== Homo sapiens ABHD3 (Phospholipase ABHD3) ==

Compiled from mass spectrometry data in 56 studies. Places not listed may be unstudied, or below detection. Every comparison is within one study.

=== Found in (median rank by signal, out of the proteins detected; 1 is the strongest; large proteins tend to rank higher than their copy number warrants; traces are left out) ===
jejunal enterocytes — rank 1500 of 6200 (1 study)
intestinal organoid monolayers (Homo sapiens with microbial community) — rank 1800 of 6300 (1 study)
Huh7 cells (Homo sapiens with Dengue virus) — rank 1100 of 1800 (1 study)
Huh7 cells (Homo sapiens with Poliovirus) — rank 1200 of 1800 (1 study)
jejunal mucosa — rank 2800 of 6400 (1 study)
hepatocytes — rank 2800 of 5200 (2 studies, 2400 to 3100)
liver — rank 2900 of 4900 (2 studies, 2700 to 3000)
Huh7 cells (Homo sapiens with SARS coronavirus) — rank 3500 of 6500 (1 study)
iPSC-derived macrophages — rank 4200 of 9100 (1 study)
microglia — rank 3700 of 7200 (1 study)
colon goblet cells — rank 3800 of 6800 (1 study)
Huh7 cells — rank 4200 of 7800 (4 studies, 3400 to 6800)
Huh7 cells (Homo sapiens with MERS coronavirus) — rank 4000 of 6900 (1 study)
COR-L24 cells — rank 4600 of 8500 (1 study)
Ramos cells — rank 4100 of 6700 (2 studies, 4000 to 4100)
LNCaP cells — rank 4100 of 6300 (1 study)
SW480 cells — rank 4900 of 8500 (1 study)
KYSE-270 cells — rank 4900 of 8300 (1 study)
HEK293T cells — rank 4800 of 7400 (2 studies, 4200 to 5500)
CD4+ T cells — rank 4900 of 7700 (1 study)
cultured cancer cells — rank 5700 of 8300 (1 study)
HCT116 cells — rank 5800 of 8300 (1 study)
Merkel cell carcinoma xenograft tumor (Homo sapiens with Mus musculus) — rank 6500 of 11000 (1 study)
D283 Med cells — rank 6200 of 9600 (1 study)
HEK293 cells — rank 7000 of 11000 (1 study)

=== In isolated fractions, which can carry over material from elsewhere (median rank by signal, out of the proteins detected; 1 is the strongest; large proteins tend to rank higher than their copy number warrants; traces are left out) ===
HEK293T cells, SEC61b-positive ER membrane vesicles — rank 430 of 1700 (1 study)
HEK293T cells, REEP5-positive ER membrane vesicles — rank 830 of 3700 (1 study)
retinal pigment epithelium, mitochondria-enriched fraction — rank 1200 of 4100 (1 study)

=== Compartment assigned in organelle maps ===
plasma membrane — liver

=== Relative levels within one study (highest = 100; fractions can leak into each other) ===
SK-BR-3 cells 100, HCC70 cells 97, HCC1954 cells 95, HCC1937 cells 76, down to MCF7 cells 43
HCC1419 cells 100, MDA-MB-157 cells 70, SUM149PT cells 69, HCC1143 cells 63, down to T47D cells 49
hepatocytes 100, Kupffer cells 34
TALL-104 cells 100, HPB-ALL cells 97, COG-LL-355h cells 82, CCRF-CEM cells 81, down to MOLT-4 cells 27
COR-L24 cells 100, KYSE-270 cells 86, SU.86.86 cells 19, TT cells 7
PLC/PRF/5 cells 100, HuH-1 cells 65, Huh7 cells 61, Hep3B cells 32, down to SNU-387 cells 2
PLC/PRF/5 cells 100, HuH-1 cells 66, Huh7 cells 61, Hep3B cells 32, down to SNU-387 cells 2
fractions of HEK293T cells: REEP5-positive ER membrane vesicles 100, microsomes 14, whole 6
fractions of HEK293T cells: SEC61b-positive ER membrane vesicles 100, microsomes 18, whole 8

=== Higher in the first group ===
22Rv1 prostate cancer cells vs benign RWPE-1 cells, both in MEM — human 22Rv1 prostate cancer cells vs human RWPE-1 benign prostate epithelial cells — 4× (n=3)
ITM2B knockdown vs control — migrasomes purified from human 786-O renal carcinoma cells — 1.8× (n=3)
gefitinib (48 h) vs untreated, both with control siRNA — human A431 epidermoid carcinoma cells — 1.3× (n=3)
differentiated cells vs stem cells — differentiated epithelial cells of human colon organoids grown in vitro vs stem cells of human colon organoids grown in vitro — 2.1× (n=3)
auxin-induced UPF1 depletion (12 h) vs DMSO — human HCT116 cells with auxin-inducible degron-tagged UPF1 — 2× (n=3)
auxin-induced UPF1 depletion (15 h) vs DMSO — human HCT116 cells with auxin-inducible degron-tagged UPF1 — 1.5× (n=5)
auxin-induced UPF1 depletion (18 h) vs DMSO — human HCT116 cells with auxin-inducible degron-tagged UPF1 — 1.9× (n=5)
auxin-induced UPF1 depletion (24 h) vs DMSO — human HCT116 cells with auxin-inducible degron-tagged UPF1 — 2.7× (n=4)
hypoxia (1% O2, 1 week) vs normoxia (21% O2) — human HEK293 wild-type cells — 3.8× (n=3)
chronic heat stress 39 °C for 4 days vs 37 °C, Hsp90β knockout — human HEK293T cells — 1.7× (n=3)
induced hepatocytes vs iPSCs, both control — induced hepatocytes differentiated from human iPSCs in culture vs human induced pluripotent stem cells — 3× (n=5)
day 1 vs day 0 of neuronal differentiation — H9 human embryonic stem cells differentiating into induced neurons by NGN2 induction — 2.2× (n=2)
day 2 vs day 0 of neuronal differentiation — H9 human embryonic stem cells differentiating into induced neurons by NGN2 induction — 3.6× (n=2)
day 4 vs day 0 of neuronal differentiation — H9 human embryonic stem cells differentiating into induced neurons by NGN2 induction — 2.4× (n=2)
day 6 vs day 0 of neuronal differentiation — H9 human embryonic stem cells differentiating into induced neurons by NGN2 induction — 2.6× (n=2); this study has 3 more such comparisons
basal-out suspension culture vs Matrigel culture, both in differentiation medium for 6 days — human jejunal enteroids derived from adult stem cells — 7.2× (n=4)
apical-out suspension culture vs Matrigel culture, both in differentiation medium for 6 days — human jejunal enteroids derived from adult stem cells — 22× (n=4)
LIN28A overexpression vs empty vector — human K562 cells stably transduced with a lentiviral vector — 1.5× (n=3)
10 nM R1881 vs ethanol vehicle — human LNCaP cells grown in charcoal-stripped serum medium — 5.3× (n=3)
compound T (48 h) vs DMSO — human LNCaP cells — 1.5× (n=3)
doxycycline-induced CDS2 knockout vs DMSO vehicle — human MP41 uveal melanoma cells expressing Cas9 with a doxycycline-inducible CDS2 sgRNA — 2.2× (n=3)
EZH2 inhibitor vs DMSO — human OCI-Ly7 diffuse large B cell lymphoma cells — 1.8× (n=4)
doxycycline-induced CDS2 knockout vs DMSO vehicle — human OMM2.5 uveal melanoma cells expressing Cas9 with a doxycycline-inducible CDS2 sgRNA — 2.8× (n=3)
3 nM carfilzomib (16 h) vs DMSO — human OPM2 multiple myeloma cells — 2.1× (n=3)
5 uM brequinar (7 days) vs DMSO — human PaTu-8902 pancreatic cancer cells — 1.4× (n=3)
PC3 prostate cancer cells vs benign RWPE-1 cells, both in MEM — human PC3 prostate cancer cells vs human RWPE-1 benign prostate epithelial cells — 4.5× (n=3)
β-boswellic acid (50 µM, 48 h) vs untreated — human PC-3 prostate cancer cells — 2× (n=3)
48 h after enzymatic dissociation vs undissociated monolayer — human induced pluripotent stem cell-derived retinal pigment epithelium monolayers — 2× (n=3)
CTCF degradation by IAA (24 h) vs untreated — human SEM B-cell acute lymphoblastic leukemia cells carrying an auxin-inducible degron on CTCF — 1.7× (n=3)
CTCF degradation by IAA (48 h) vs untreated — human SEM B-cell acute lymphoblastic leukemia cells carrying an auxin-inducible degron on CTCF — 1.9× (n=3)
10 µM TBBPS vs DMSO (4 days) — in vitro differentiated human SGBS adipocytes — 1.6× (n=4)
10 µM TCBPS vs DMSO (4 days) — in vitro differentiated human SGBS adipocytes — 1.8× (n=4)
10 µM TCBPS vs DMSO (8 days) — in vitro differentiated human SGBS adipocytes — 1.6× (n=4)
EZH2 inhibitor vs DMSO — human SU-DHL-6 diffuse large B cell lymphoma cells — 2.3× (n=4)
DOT1L inhibitor plus EZH2 inhibitor vs DMSO — human SU-DHL-6 diffuse large B cell lymphoma cells — 2.5× (n=4)
hypoxia vs normoxia, both at pH 6.4 — human SW1222 colorectal cancer cells — 2.7× (n=3)
acidic pH 6.4 vs pH 7.4, both in hypoxia — human SW1222 colorectal cancer cells — 2.9× (n=3)
40 nM bis-HTE-dd-cGAMP for 18 h vs untreated — human THP-1 monocytic cells — 1.6× (n=4)
DON vs untreated — human U1 promonocytic cells latently infected with HIV-1 — 1.9× (n=3)
DON plus prostratin vs untreated — human U1 promonocytic cells latently infected with HIV-1 — 2× (n=3)
prostratin vs untreated — human U937 promonocytic cells — 2.4× (n=3)
DON vs untreated — human U937 promonocytic cells — 2.9× (n=3)
DON plus prostratin vs untreated — human U937 promonocytic cells — 3.1× (n=3)
reconditioning with whole blood vs decellularized — tissue-engineered human veins — 1.5× (n=15)

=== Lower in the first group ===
LNCaP prostate cancer cells vs benign RWPE-1 cells, both in MEM — human LNCaP prostate cancer cells vs human RWPE-1 benign prostate epithelial cells — quantified only in RWPE-1 MEM (n=3)
12 h after enzymatic dissociation vs undissociated monolayer — human induced pluripotent stem cell-derived retinal pigment epithelium monolayers — 1.3× (n=3)

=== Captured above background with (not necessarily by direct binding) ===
FLAG-USP19 pull-down vs FLAG-MXRA8 pull-down — anti-FLAG pull-downs from human HEK293T cells — 2.6× (n=4)
wild-type envelope pull-down vs control pull-down — anti-FLAG pull-downs from human Huh7 cells expressing FLAG-tagged dengue virus envelope protein — quantified only in Huh7 WT E (n=3)
E273T envelope pull-down vs control pull-down — anti-FLAG pull-downs from human Huh7 cells expressing FLAG-tagged dengue virus envelope protein — quantified only in Huh7 E273T (n=3)

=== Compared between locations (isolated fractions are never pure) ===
membrane/organelle fraction vs cytosol, resting cells — Homo sapiens CD4+ T cells — 2.6× higher (n=3)
microsomes vs cell lysate — human HEK293T cells expressing cleavable epitope-tagged REEP5 — 2.2× higher (n=3)
microsomes vs cell lysate — human HEK293T cells expressing cleavable epitope-tagged SEC61b — 2× higher (n=3)
hepatic stellate cells vs hepatocytes — Homo sapiens — quantified only in Hepatocytes (n=3)

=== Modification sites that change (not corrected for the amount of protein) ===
K288 ubiquitination (GlyGly-Lys) (Q8WU67): SARS-CoV-2 infection (24 h) vs mock — human A549-ACE2 cells — 1.8× lower (n=4)